== Aminodeoxychorismate/anthranilate synthase component 2 (pabA) in Bacillus subtilis [P28819] ==

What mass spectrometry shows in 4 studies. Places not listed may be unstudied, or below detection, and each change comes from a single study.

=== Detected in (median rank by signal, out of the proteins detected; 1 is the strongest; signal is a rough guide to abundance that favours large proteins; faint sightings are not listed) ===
- pellicle biofilm: rank 600 of 2500 (1 study)
- cultured cells: rank 890 of 1800 (3 studies, 720 to 1000)

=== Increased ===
- transition phase vs late exponential phase, ymcA deletion — Bacillus subtilis 168 cells grown in LB — 1.8x (n=4)

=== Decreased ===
- 20 h vs 8 h of biofilm growth — pellicle biofilm of Bacillus subtilis NCIB 3610 — 2x (n=3)
- 32 h vs 8 h of biofilm growth — pellicle biofilm of Bacillus subtilis NCIB 3610 — 2.6x (n=3)